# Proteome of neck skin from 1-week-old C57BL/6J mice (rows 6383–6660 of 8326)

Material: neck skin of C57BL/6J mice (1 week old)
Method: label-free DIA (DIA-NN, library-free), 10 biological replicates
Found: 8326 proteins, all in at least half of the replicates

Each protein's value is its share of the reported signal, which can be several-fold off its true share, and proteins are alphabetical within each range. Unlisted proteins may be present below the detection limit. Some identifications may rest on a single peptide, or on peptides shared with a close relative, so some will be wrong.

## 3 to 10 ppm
RIKEN cDNA 4930544G11 gene (4930544G11Rik); ATP-dependent translocase ABCB1 (Abcb1a); AarF domain-containing protein kinase 1 (Adck1); Actin filament-associated protein 1 (Afap1); AFG1-like ATPase (Afg1l); 1-acyl-sn-glycerol-3-phosphate acyltransferase epsilon (Agpat5); Allograft inflammatory factor 1 (Aif1); Dol-P-Man:Man(5)GlcNAc(2)-PP-Dol alpha-1,3-mannosyltransferase (Alg3); Alkaline phosphatase (Alpi); Angiomotin-like protein 1 (Amotl1); Aminomethyltransferase, mitochondrial (Amt); Mineralization regulator ANKH (Ankh); Ankyrin repeat domain 35 (Ankrd35); Serine/threonine-protein phosphatase 6 regulatory ankyrin repeat subunit B (Ankrd44); Ankyrin repeat domain-containing protein 49 (Ankrd49); Anthrax toxin receptor 1 (Antxr1); AP-4 complex subunit sigma-1 (Ap4s1); Amyloid beta A4 precursor protein-binding family B member 1-interacting protein (Apbb1ip); Rho GTPase-activating protein 12 (Arhgap12); Rho GTPase-activating protein 27 (Arhgap27).
Rho guanine nucleotide exchange factor 16 (Arhgef16); Rho guanine nucleotide exchange factor 25 (Arhgef25); Rho guanine nucleotide exchange factor (GEF) 26 (Arhgef26); AT-rich interactive domain-containing protein 4A (Arid4a); Damage-control phosphatase ARMT1 (Armt1); Beta-arrestin-2 (Arrb2); Arylsulfatase K (Arsk); ATPase family AAA domain-containing protein 2 (Atad2); Activating transcription factor 7-interacting protein 1 (Atf7ip); V-type proton ATPase 116 kDa subunit a 4 (Atp6v0a4); Galactosylgalactosylxylosylprotein 3-beta-glucuronosyltransferase 3 (B3gat3); Bcl-2/adenovirus E1B 19 kDa-interacting protein 2-like protein (Bnipl); Vomeromodulin (Bpifb9a); Bromodomain-containing protein 7 (Brd7); Guanine nucleotide exchange factor C9orf72 homolog (C9orf72); Voltage-dependent L-type calcium channel subunit beta-1 (Cacnb1); Calcium/calmodulin-dependent protein kinase type II subunit beta (Camk2b); C-C motif chemokine 27 (Ccl27); Cyclin-A2 (Ccna2); Cyclin-T1 (Ccnt1).
Cyclin-Y-like protein 1 (Ccnyl1); Cell division cycle protein 27 homolog (Cdc27); Centromere protein C (Cenpc); Centrosomal protein of 55 kDa (Cep55); Chromosome transmission fidelity protein 18 homolog (Chtf18); Citron Rho-interacting kinase (Cit); CDKN1A-interacting zinc finger protein 1 (Ciz1); Claudin-5 (Cldn5); C-type lectin domain family 2 member D (Clec2d); Collagen, type IV, alpha 6 (Col4a6); Heme A synthase COX15 (Cox15); CREB-regulated transcription coactivator 1 (Crtc1); Casein kinase I isoform epsilon (Csnk1e); Di-N-acetylchitobiase (Ctbs); CTD small phosphatase-like protein (Ctdspl); Alpha-catulin (Ctnnal1); CXXC-type zinc finger protein 1 (Cxxc1); Cytochrome b-245 light chain (Cyba); Cytochrome c, testis-specific (Cyct); Cytochrome P450 (Cyp2d22).
Cytochrome P450 2J6 (Cyp2j6); Death domain-associated protein 6 (Daxx); DDB1- and CUL4-associated factor 5 (Dcaf5); DET1- and DDB1-associated protein 1 (Dda1); Triacylglycerol hydrolase DDHD2 (Ddhd2); Deoxyhypusine synthase (Dhps); RNA helicase (Dhx35); Protein diaphanous homolog 3 (Diaph3); Auxilin (Dnajc6); Dedicator of cytokinesis protein 10 (Dock10); Dedicator of cytokinesis protein 11 (Dock11); Dedicator of cytokinesis protein 2 (Dock2); Dedicator of cytokinesis protein 6 (Dock6); Ribonuclease 3 (Drosha); Enoyl-CoA hydratase domain-containing protein 3, mitochondrial (Echdc3); EH domain-containing protein 3 (Ehd3); EMILIN-2 (Emilin2); Bis(5'-adenosyl)-triphosphatase enpp4 (Enpp4); General transcription and DNA repair factor IIH helicase subunit XPD (Ercc2); DNA repair endonuclease XPF (Ercc4).
DNA excision repair protein ERCC-6-like (Ercc6l); Ecotropic viral integration site 5-like (Evi5l); Protein FAM210B, mitochondrial (Fam210b); Prolyl endopeptidase FAP (Fap); F-box/WD repeat-containing protein 11 (Fbxw11); Protein fem-1 homolog B (Fem1b); FH1/FH2 domain-containing protein 1 (Fhod1); Acidic fibroblast growth factor intracellular-binding protein (Fibp); Forkhead box protein O1 (Foxo1); tRNA (cytidine(32)/guanosine(34)-2'-O)-methyltransferase (Ftsj1); Plasma alpha-L-fucosidase (Fuca2); Furin (Furin); Polypeptide N-acetylgalactosaminyltransferase 16 (Galnt16); Polypeptide N-acetylgalactosaminyltransferase 17 (Galnt17); GAS2-like protein 1 (Gas2l1); Non-lysosomal glucosylceramidase (Gba2); GRIP and coiled-coil domain-containing protein 2 (Gcc2); Ganglioside-induced differentiation-associated protein 2 (Gdap2); ADP-ribosylation factor-binding protein GGA3 (Gga3); DNA replication complex GINS protein PSF3 (Gins3).
Glycosyltransferase 8 domain-containing protein 1 (Glt8d1); Immunoglobulin kappa variable 8-16 (Gm43218); Guanine nucleotide-binding protein subunit alpha-12 (Gna12); Glypican-6 (Gpc6); G protein-regulated inducer of neurite outgrowth 3 (Gprin3); Alanine aminotransferase 2 (Gpt2); Glutathione peroxidase 2 (Gpx2); G protein-coupled receptor kinase 6 (Grk6); Genetic suppressor element 1 (Gse1); Homeobox protein Hox-D8 (Hoxd8); HSPB1-associated protein 1 (Hspbap1); Iduronate 2-sulfatase (Ids); Insulin-like growth factor-binding protein 2 (Igfbp2); Immunoglobulin kappa variable 3-7 (Igkv3-7); Immunoglobulin kappa variable 4-57 (Igkv4-57); Interferon-inducible GTPase 1 (Iigp1); Protein IMPACT (Impact); Iron-responsive element-binding protein 2 (Ireb2); Iroquois-class homeodomain protein IRX-2 (Irx2); Integrin alpha-11 (Itga11).
Integral membrane protein 2A (Itm2a); KN motif and ankyrin repeat domain-containing protein 3 (Kank3); A-type voltage-gated potassium channel KCND1 (Kcnd1); Uncharacterized protein KIAA2013 (Kiaa2013); Kinase D-interacting substrate 220 (Kidins220); Kinesin-like protein KIF3A (Kif3a); Kin of IRRE-like protein 1 (Kirrel1); Krueppel-like factor 4 (Klf4); La ribonucleoprotein 1B (Larp1b); LETM1 domain-containing protein 1 (Letmd1); Galectin-12 (Lgals12); LIM domain kinase 2 (Limk2); Leucine-rich repeat and immunoglobulin-like domain-containing nogo receptor-interacting protein 2 (Lingo2); Protein LLP homolog (Llph); Leucine-rich repeats and immunoglobulin-like domains protein 1 (Lrig1); Leucine-rich repeat-containing protein 1 (Lrrc1); Aminopeptidase Q (Lvrn); Lymphocyte antigen 6A-2/6E-1 (Ly6a); Alpha-mannosidase 2x (Man2a2); Mitogen-activated protein kinase 12 (Mapk12).
Serine/threonine-protein kinase greatwall (Mastl); MAP3K12-binding inhibitory protein 1 (Mbip); Mutated in colorectal cancers (Mcc); tRNA N(3)-cytidine methyltransferase METTL2 (Mettl2); Protein-L-histidine N-pros-methyltransferase (Mettl9); [F-actin]-monooxygenase MICAL2 (Mical2); MICAL-like protein 2 (Micall2); Myeloid leukemia factor 1 (Mlf1); CDK-activating kinase assembly factor MAT1 (Mnat1); Neurobeachin (Nbea); Neutrophil cytosol factor 2 (Ncf2); Nck-associated protein 1-like (Nckap1l); Nuclear receptor coactivator 1 (Ncoa1); Nuclear receptor coactivator 2 (Ncoa2); Negative elongation factor E (Nelfe); Nuclear envelope integral membrane protein 1 (Nemp1); Neogenin (Neo1); Sialidase-1 (Neu1); NFAT activation molecule 1 (Nfam1); Neuroguidin (Ngdn).
NHS-like protein 1 (Nhsl1); NF-kappa-B-repressing factor (Nkrf); NK1 transcription factor-related protein 2 (Nkx1-2); Neurogenic locus notch homolog protein 2 (Notch2); Histone-lysine N-methyltransferase NSD2 (Nsd2); Non-structural maintenance of chromosomes element 1 homolog (Nsmce1); Non-structural maintenance of chromosomes element 4 (Nsmce4a); 2'-5'-oligoadenylate synthase 1A (Oas1a); Olfactory receptor (Or4c102); Phosphoprotein associated with glycosphingolipid-enriched microdomains 1 (Pag1); Pantothenate kinase 3 (Pank3); Membrane progestin receptor gamma (Paqr5); Protein mono-ADP-ribosyltransferase PARP4 (Parp4); Platelet-derived growth factor receptor alpha (Pdgfra); p53 and DNA damage-regulated protein 1 (Pdrg1); 5-phosphohydroxy-L-lysine phospho-lyase (Phykpl); Piezo-type mechanosensitive ion channel component 1 (Piezo1); GPI ethanolamine phosphate transferase 2 (Pigg); Pirin (Pir); Polycystin-2 (Pkd2).
PI-PLC X domain-containing protein 3 (Plcxd3); Procollagen-lysine,2-oxoglutarate 5-dioxygenase 2 (Plod2); Patatin-like phospholipase domain-containing protein 6 (Pnpla6); DNA polymerase epsilon subunit 4 (Pole4); DNA-directed RNA polymerase I subunit RPA2 (Polr1b); DNA-directed RNA polymerase I subunit RPA43 (Polr1f); DNA-directed RNA polymerase III subunit RPC2 (Polr3b); DNA-directed RNA polymerase III subunit RPC3 (Polr3c); Ribonuclease P/MRP protein subunit POP5 (Pop5); Liprin-alpha 4 (Ppfia4); 5'-AMP-activated protein kinase subunit beta-2 (Prkab2); Protein kinase C epsilon type (Prkce); Vitamin K-dependent protein S (Pros1); Prostacyclin synthase (Ptgis); Guanine nucleotide exchange factor for Rab-3A (Rab3il1); Ras-related protein Rab-4A (Rab4a); Ras-related protein Rab-6B (Rab6b); Rac GTPase-activating protein 1 (Racgap1); Retinoic acid receptor responder protein 2 (Rarres2); Probable RNA-binding protein 19 (Rbm19).
CAAX prenyl protease 2 (Rce1); All-trans-retinol 13,14-reductase (Retsat); Refilin-B (Rflnb); Regulator of cell cycle RGCC (Rgcc); Regulator of G-protein signaling 3 (Rgs3); Telomere-associated protein RIF1 (Rif1); Rho family-interacting cell polarization regulator 1 (Ripor1); 2-5A-dependent ribonuclease (Rnasel); E3 ubiquitin ligase Rnf121 (Rnf121); Regulation of nuclear pre-mRNA domain-containing protein 1A (Rprd1a); Ribosomal RNA-processing protein 7 homolog A (Rrp7a); RUN and FYVE domain-containing protein 2 (Rufy2); Runt-related transcription factor 1 (Runx1); RUS family member 1 (Rusf1); Protein S100-A8 (S100a8); Sal-like protein 4 (Sall4); DNA-binding protein SATB1 (Satb1); Somatomedin-B and thrombospondin type-1 domain-containing protein (Sbspon); Protein SCO2 homolog, mitochondrial (Sco2); Splicing regulator SDE2 (Sde2).
Stromal cell-derived factor 2 (Sdf2); Histone-lysine N-methyltransferase SETDB1 (Setdb1); Swi5-dependent recombination DNA repair protein 1 homolog (Sfr1); Signal-induced proliferation-associated protein 1 (Sipa1); NAD-dependent protein deacetylase sirtuin-1 (Sirt1); NAD-dependent protein deacylase sirtuin-5, mitochondrial (Sirt5); Pre-mRNA-splicing factor SLU7 (Slu7); Secreted Ly-6/uPAR domain-containing protein 2 (Slurp2); Small integral membrane protein 12 (Smim12); Small integral membrane protein 8 (Smim8); Sorting nexin-16 (Snx16); Sorting nexin-24 (Snx24); Sorting nexin-30 (Snx30); SPARC-like protein 1 (Sparcl1); Kinetochore protein Spc24 (Spc24); Snf2-related CREBBP activator protein (Srcap); SRC kinase signaling inhibitor 1 (Srcin1); Serine/threonine-protein kinase 17B (Stk17b); Syntaxin-16 (Stx16); Histone-lysine N-methyltransferase SUV39H1 (Suv39h1).
TAF6-like RNA polymerase II p300/CBP-associated factor-associated factor 65 kDa subunit 6L (Taf6l); TBC1 domain family member 1 (Tbc1d1); Transforming growth factor-beta receptor-associated protein 1 (Tgfbrap1); Protein-glutamine gamma-glutamyltransferase 5 (Tgm5); Probable tRNA(His) guanylyltransferase (Thg1l); TLC domain-containing protein 2 (Tlcd2); Transmembrane and coiled-coil domain protein 3 (Tmcc3); Complex I assembly factor TMEM126B, mitochondrial (Tmem126b); Transmembrane protein 186 (Tmem186); Torsin-2A (Tor2a); E3 ubiquitin-protein ligase TRAF7 (Traf7); T cell receptor alpha joining 38 (Traj38); Trafficking protein particle complex subunit 10 (Trappc10); Tripartite motif-containing 12C (Trim12c); Tripartite motif-containing 55 (Trim55); tRNA (guanine(27)-N(2))-dimethyltransferase (Trmt1l); Terminal uridylyltransferase 4 (Tut4); Beta-taxilin (Txlnb); Gamma-taxilin (Txlng); S-adenosyl-L-methionine-dependent tRNA 4-demethylwyosine synthase TYW1 (Tyw1).
Ubiquitin-like protein 3 (Ubl3); Serine/threonine-protein kinase ULK3 (Ulk3); URB2 ribosome biogenesis 2 homolog (S. cerevisiae) (Urb2); Unconventional prefoldin RPB5 interactor (Uri1); von Hippel-Lindau disease tumor suppressor (Vhl); WW domain-binding protein 4 (Wbp4); WD repeat-containing protein 46 (Wdr46); Integrator complex assembly factor WDR73 (Wdr73); WD repeat, SAM and U-box domain-containing protein 1 (Wdsub1); Serine/threonine-protein kinase WNK2 (Wnk2); WW domain-containing oxidoreductase (Wwox); DNA repair protein complementing XP-C cells homolog (Xpc); YEATS domain-containing protein 2 (Yeats2); Threonylcarbamoyl-AMP synthase (Yrdc); Protein zer-1 homolog (Zer1); Zinc finger protein 869 (Zfp869); Zinc finger protein 148 (Znf148); Zinc finger protein 503 (Znf503).